# dhrs9, Dehydrogenase/reductase SDR family member 9, Danio rerio [Q6PBR3]

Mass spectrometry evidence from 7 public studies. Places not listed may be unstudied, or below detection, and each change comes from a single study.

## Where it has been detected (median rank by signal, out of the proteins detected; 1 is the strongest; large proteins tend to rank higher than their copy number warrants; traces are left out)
- liver  no. 290 of 3000 (2 studies, 190 to 390)
- gastrointestinal tract  no. 270 of 1700 (1 study)
- sperm  no. 530 of 4700 (1 study)
- gut  no. 270 of 480 (1 study)
- larval trunk  no. 3000 of 6800 (1 study)
- larva  no. 2900 of 6000 (1 study)